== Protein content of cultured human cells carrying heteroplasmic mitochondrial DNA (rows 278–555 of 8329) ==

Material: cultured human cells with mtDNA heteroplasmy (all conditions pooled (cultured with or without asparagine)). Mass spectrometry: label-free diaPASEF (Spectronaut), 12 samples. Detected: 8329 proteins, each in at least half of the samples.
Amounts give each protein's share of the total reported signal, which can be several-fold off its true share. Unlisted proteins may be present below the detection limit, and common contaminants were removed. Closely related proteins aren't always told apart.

gene name	share (%)
ACAT1	0.068
ACT	0.068
STT3A	0.068
ALDH1B1	0.068
ALCAM	0.067
Q8IWP6	0.067
NACA	0.067
RPL32	0.067
DDOST	0.066
ARF1	0.066
PAWR	0.066
HSPE1	0.066
CDC42	0.066
RPS15	0.066
RPS26	0.066
MOGS	0.066
PCK2	0.066
RNH1	0.065
EEF1D	0.065
CD44	0.065
EEF1G	0.065
CCT6A	0.065
KHSRP	0.064
RPS11	0.064
TLN2	0.064
ERP29	0.064
EIF3C	0.064
MYO1C	0.064
EIF5A	0.064
OAT	0.063
SNRPF	0.063
H3-7	0.063
DECR1	0.063
MACROH2A1	0.063
SLC16A3	0.062
SSR4	0.062
CYCS	0.062
CTSB	0.062
RAP1B	0.062
MGST2	0.061
CAND1	0.061
PUF60	0.061
RTRAF	0.061
ERH	0.061
ATP5PD	0.061
SF3B2	0.061
NOP58	0.061
SND1	0.06
MYOF	0.06
CCT7	0.06
CAPZA2	0.06
HM13	0.06
HMGB1	0.06
OCIAD2	0.06
RPL27A	0.06
GSTP1	0.06
ATP2B1	0.06
TALDO1	0.059
HSP90AA1	0.059
SLC25A13	0.059
HNRNPH3	0.059
EIF3A	0.059
SNU13	0.059
ALDH2	0.059
RPS25	0.058
CTNNB1	0.058
SRSF10	0.058
EFTUD2	0.058
ATP5F1D	0.058
AIFM1	0.058
PLOD2	0.058
PSMC6	0.058
ALYREF	0.057
UGGT1	0.057
TPR	0.057
TXNDC5	0.057
MAP1B	0.057
LONP1	0.057
EIF4G1	0.056
RPS23	0.056
HNRNPUL2	0.056
ACOT9	0.056
H2BC20P/H2BC19P	0.056
IPO5	0.055
GNB2	0.055
RPL8	0.055
RPL23	0.055
U2AF2	0.055
A0A8I5KWQ7	0.054
ITGAE	0.054
TUBB8	0.054
ETFA	0.054
SEC22B	0.054
MCAM	0.054
RPS24	0.054
RPL36	0.054
NSDHL	0.053
DHX15	0.053
PSMA1	0.053
ILF2	0.053
G3V325	0.053
TECR	0.053
IDH2	0.053
TXN	0.053
COPA	0.053
ANXA3	0.052
DDX1	0.052
FLOT2	0.052
TMEM109	0.052
RAB5C	0.052
ATAD3A	0.052
CYB5R3	0.052
VAMP2	0.052
MGST3	0.052
LRRC59	0.052
DYNLL1	0.051
HSD17B4	0.051
SFXN3	0.051
HMGA1	0.051
MIF	0.051
PABPC1	0.051
VAT1	0.051
P3H1	0.051
PICALM	0.05
TNS1	0.05
ERO1A	0.05
SPARC	0.05
VARS1	0.05
EIF3B	0.05
SFXN1	0.05
CRYAB	0.05
GLS	0.05
BUB3	0.05
ECHS1	0.05
CCN1	0.05
THRAP3	0.049
LAMC1	0.049
EMD	0.049
SYNPO	0.049
HNRNPA0	0.049
HSD17B12	0.049
PTGES3	0.049
ARF4	0.049
GRPEL1	0.049
EIF2S3	0.049
SF3B3	0.049
AP2A1	0.048
NUP93	0.048
PSME1	0.048
ARHGAP1	0.048
GNS	0.048
HP1BP3	0.048
TIMM50	0.048
TOP2B	0.048
LMNB2	0.048
P4HA1	0.048
SEPTIN9	0.047
TMSB4X	0.047
DDX21	0.047
PGRMC1	0.047
RPS3A	0.047
ARCN1	0.047
RPL35	0.047
FKBP10	0.047
FHL2	0.047
DSG2	0.047
PSMC2	0.047
PRDX6	0.047
SCP2	0.046
SRPRB	0.046
EGFR	0.046
EIF4G2	0.046
FUBP1	0.046
SUPT16H	0.046
RPL27	0.046
TMX3	0.046
P4HA2	0.046
CCT2	0.046
TRA2B	0.046
HADHB	0.046
EIF3L	0.046
SCFD1	0.046
RBM39	0.046
PSMA6	0.046
GLUD1	0.046
UBA1	0.046
TUBA4A	0.046
CAPRIN1	0.045
AHNAK2	0.045
PFKP	0.045
EIF4A3	0.045
DYNC1H1	0.045
PSMD11	0.045
NUCB2	0.045
KTN1	0.045
ATP5MG	0.045
GDI2	0.044
TMOD3	0.044
SCARB2	0.044
HNRNPF	0.044
NARS1	0.044
DAZAP1	0.044
ARPC3	0.044
HEXB	0.044
EWSR1	0.044
ACO2	0.044
PPP2R1A	0.044
SF3A1	0.044
ELAVL1	0.044
ATP5PO	0.044
TARDBP	0.044
EPHA2	0.044
RPL5	0.044
FASN	0.044
AP2M1	0.043
RPL13	0.043
NPC2	0.043
PLS3	0.043
HNRNPUL1	0.043
MMP14	0.043
PSMA4	0.043
NEXN	0.043
PDHB	0.043
NOP2	0.043
GSTK1	0.043
EPB41L2	0.043
MLEC	0.042
RPS20	0.042
RAB6A	0.042
PSMA7	0.042
RPL24	0.042
B2M	0.042
CCT5	0.042
ANP32A	0.042
PDCD6IP	0.042
PTMA	0.042
ALDH18A1	0.042
OGDH	0.042
SNRNP200	0.042
PPP3CA	0.042
CTTN	0.042
PRDX1	0.042
LASP1	0.041
NANS	0.041
SEPTIN2	0.041
D3GKD8	0.041
ATP5ME	0.041
SSRP1	0.041
NOP56	0.041
APEX1	0.041
PYCR1	0.041
MVP	0.041
FH	0.041
CLIC1	0.041
VASP	0.04
F3	0.04
YWHAH	0.04
COPB2	0.04
HIBADH	0.04
YWHAG	0.04
SUMO3	0.04
GNAI3	0.04
ASPH	0.04
ALDH4A1	0.04
TIMM13	0.04
CTSH	0.04
TFRC	0.04
MTHFD1L	0.04
PDHA1	0.04
SNRNP70	0.04
HSD17B10	0.04
RCN2	0.04
S100A10	0.039
SSR1	0.039
CNN3	0.039
TIMM44	0.039
SRRM2	0.039
PARP1	0.039